== BP3088 – Exported protein in Bordetella pertussis [Q7VUJ8] ==

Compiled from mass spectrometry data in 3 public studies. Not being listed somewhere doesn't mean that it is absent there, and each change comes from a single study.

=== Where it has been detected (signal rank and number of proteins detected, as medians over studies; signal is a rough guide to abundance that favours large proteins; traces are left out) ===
cultured cells  no. 840 of 1400 (1 study)

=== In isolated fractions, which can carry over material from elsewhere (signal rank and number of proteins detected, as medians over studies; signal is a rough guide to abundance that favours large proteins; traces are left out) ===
cultured cells, culture medium  no. 180 of 710 (1 study)

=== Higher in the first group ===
hfq deletion vs wild type, both in iron-depleted medium [Bordetella pertussis Tohama I cultured in Steiner-Scholte medium]: quantified only in hfq mutant iron-depleted (n=4)
iron-depleted vs iron-replete medium, hfq mutant [Bordetella pertussis Tohama I cultured in Steiner-Scholte medium]: quantified only in hfq mutant iron-depleted (n=4)
50 mM MgSO4 modulating conditions vs non-modulating conditions, in wild type [Bordetella pertussis Tohama I cells grown in Stainer-Scholte medium]: 2.5x (n=5)